## VCAM1 – Ig-like domain-containing protein in Felis catus [A0ABI7Z2Z2]

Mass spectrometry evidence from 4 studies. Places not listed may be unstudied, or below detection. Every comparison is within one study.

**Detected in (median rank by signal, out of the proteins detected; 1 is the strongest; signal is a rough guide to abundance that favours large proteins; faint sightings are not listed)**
  blood serum	no. 120 of 860 (2 studies, 58 to 190)
  urine	no. 110 of 200 (1 study)
  renal medulla	no. 1200 of 2400 (1 study)